## CoA

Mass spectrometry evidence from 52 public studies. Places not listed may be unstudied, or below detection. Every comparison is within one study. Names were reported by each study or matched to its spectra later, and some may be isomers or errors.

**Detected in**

- infected red blood cells (Plasmodium falciparum with Homo sapiens); 9 studies
- gastrocnemius muscle (Mus musculus); 5 studies
- liver (Mus musculus); 4 studies
- MDA-MB-231 cells (Homo sapiens); 2 studies
- lung (Mus musculus); 2 studies
- brown adipose tissue (Mus musculus); 2 studies
- heart (Mus musculus); 2 studies
- right ventricle (Rattus norvegicus); 2 studies
- whole animal (Caenorhabditis elegans); 1 study
- MDCK cells (Canis lupus familiaris); 1 study
- liver (Homo sapiens); 1 study
- K562 cells (Homo sapiens); 1 study
- fallopian tube epithelial cells (Homo sapiens); 1 study
- ovarian cancer cells (Homo sapiens); 1 study
- UOK262 cells (Homo sapiens); 1 study
- prostate tumor xenograft (Homo sapiens with Mus musculus); 1 study
- multiple myeloma cells (Homo sapiens); 1 study
- pulmonary artery smooth muscle cells (Homo sapiens); 1 study
- SEM cells (Homo sapiens); 1 study
- IMR-90 cells (Homo sapiens); 1 study
- brain (Mus musculus); 1 study
- hindbrain (Mus musculus); 1 study
- hematopoietic stem and progenitor cells (Mus musculus); 1 study
- kidney (Mus musculus); 1 study
- macrophages (Mus musculus); 1 study
- cultured kidney cells (Mus musculus); 1 study
- fetal brain (Mus musculus); 1 study
- fetal liver (Mus musculus); 1 study
- placenta (Mus musculus); 1 study
- colon mucosa (Mus musculus); 1 study
- 3T3-L1 cells (Mus musculus); 1 study
- small intestine (Mus musculus); 1 study
- T cells (Mus musculus); 1 study
- infected red blood cells (Plasmodium falciparum); 1 study
- blood plasma (Rattus norvegicus); 1 study
- hippocampus (Rattus norvegicus); 1 study
- heart (Rattus norvegicus); 1 study
- liver (Rattus norvegicus); 1 study
- cultured cells (Saccharomyces cerevisiae); 1 study
- cultured cells (Trypanosoma brucei brucei); 1 study

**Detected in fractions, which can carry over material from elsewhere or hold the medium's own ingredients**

- kidney interstitial fluid, interstitial fluid (Mus musculus); 1 study
- liver interstitial fluid, interstitial fluid (Mus musculus); 1 study

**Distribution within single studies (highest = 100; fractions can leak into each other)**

- Mus musculus: liver 100, heart 55, kidney 50, lung 15

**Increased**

- day 7 of differentiation vs day 0, control siRNA, in mouse 3T3-L1 cells: 20-fold (n=3)
- chronic unpredictable mild stress vs unstressed control, both given saline, in plasma of adult male Sprague-Dawley rats: 1.7-fold (n=8)
- Ift88 knockout vs Ift88 rescue, in mouse Ift88-null kidney cells: 2.7-fold (n=6)
- cysteine-rich diet vs purified control diet, in small intestine of adult mice: 1.7-fold (n=7)

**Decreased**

- Idh3b siRNA vs control siRNA, day 7 of differentiation, in mouse 3T3-L1 cells: 2.6-fold (n=3)
- MIPS15 (1 µM, 5 h) vs DMSO, in cultured bloodstream-form Trypanosoma brucei brucei strain 427 cells: 2.5-fold (n=4)
- histone H3 H113N mutant vs wild type, in Saccharomyces cerevisiae cells grown in synthetic complete medium: 2.8-fold (n=5)
- GSH1 deletion vs wild type, in Saccharomyces cerevisiae cells grown in synthetic complete medium: 3.8-fold (n=5)
- halofuginone (10x IC50, 2.5 h) vs no drug, in purified 3D7 Plasmodium falciparum-infected human red blood cells: 1.5-fold (n=3)

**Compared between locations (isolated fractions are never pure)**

- liver vs heart, in Mus musculus: 1.5-fold higher (n=8)
- liver vs heart interstitial fluid, in Mus musculus interstitial fluid: 32-fold higher (n=8)
- lung vs heart, in Mus musculus: 3.8-fold lower (n=7)